Gallus gallus LOC107049496 (Uncharacterized protein)

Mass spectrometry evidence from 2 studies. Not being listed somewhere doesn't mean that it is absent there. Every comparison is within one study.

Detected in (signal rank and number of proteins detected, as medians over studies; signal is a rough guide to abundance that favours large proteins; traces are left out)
* chondrogenic micromass culture  rank 3900 of 5900 (1 study)

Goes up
* chondrogenic micromass cultures from chicken embryonic limb bud chondroprogenitor cells | day 6 vs day 1 of chondrogenic culture | 2.2× (n=3)

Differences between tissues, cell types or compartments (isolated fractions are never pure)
* Gallus gallus embryo cells | migrasomes (collagen) vs cell body | 3.9× higher (n=3)